# OMD – Osteomodulin in Sus scrofa

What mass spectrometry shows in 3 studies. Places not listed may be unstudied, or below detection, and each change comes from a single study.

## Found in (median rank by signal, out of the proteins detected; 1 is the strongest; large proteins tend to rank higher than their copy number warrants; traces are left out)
- cerebrospinal fluid | #330 of 740 (1 study)

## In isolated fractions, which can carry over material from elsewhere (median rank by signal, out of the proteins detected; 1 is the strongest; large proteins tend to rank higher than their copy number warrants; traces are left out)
- blood plasma, depleted of abundant proteins | #320 of 1100 (1 study)

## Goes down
- backfat of Ningxiang barrow pigs | 240 days vs 60 days of age | 1.7× (n=3)